**Neuronal cell adhesion molecule (NRCAM), Bos taurus**

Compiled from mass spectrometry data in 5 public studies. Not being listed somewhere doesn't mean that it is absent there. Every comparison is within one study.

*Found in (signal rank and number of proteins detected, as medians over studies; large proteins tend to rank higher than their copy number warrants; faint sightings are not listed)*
arcuate nucleus | rank 220 of 4300 (1 study)
vitreous humor | rank 210 of 1200 (1 study)
cerebral cortex | rank 310 of 1200 (1 study)
anterior pituitary | rank 2200 of 3800 (1 study)

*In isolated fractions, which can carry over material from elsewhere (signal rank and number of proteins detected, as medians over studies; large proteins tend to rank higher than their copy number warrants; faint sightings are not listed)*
lens cortex, insoluble fraction | rank 44 of 1200 (1 study)
lens cortex, soluble fraction | rank 74 of 710 (1 study)

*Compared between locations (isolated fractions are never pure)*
outer cortex region 1 vs outer cortex region 2, in insoluble fraction of lens cortex fiber cells from bovine lenses: 2.2x lower (n=4)
outer cortex region 2 vs inner cortex, in soluble fraction of lens cortex fiber cells from bovine lenses: 2.1x higher (n=4)